Hexonic acid

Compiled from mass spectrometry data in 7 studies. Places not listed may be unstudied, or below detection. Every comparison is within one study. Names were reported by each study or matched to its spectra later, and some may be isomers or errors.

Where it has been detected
- kidney (Mus musculus): 2 studies
- duodenum (Canis lupus familiaris): 1 study
- ileum (Canis lupus familiaris): 1 study
- colon (Canis lupus familiaris): 1 study
- rectum (Canis lupus familiaris): 1 study
- seed (Lens culinaris): 1 study
- liver (Mus musculus): 1 study
- lung (Mus musculus): 1 study
- bone marrow-derived macrophages (Mus musculus): 1 study
- duodenum (Rattus norvegicus): 1 study
- ileum (Rattus norvegicus): 1 study
- seed (Solanum lycopersicum with Solanum pimpinellifolium): 1 study

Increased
- LPS (24 h) vs untreated, in Nos2 knockout [mouse bone marrow-derived macrophages]: 2.8-fold (n=5)
- early imbibition at 25°C (12 h) vs dry seeds [seeds of Lens culinaris cv. Anicia]: 3200-fold (n=3)
- early imbibition at 30°C (8 h) vs dry seeds [seeds of Lens culinaris cv. Anicia]: 5300-fold (n=3)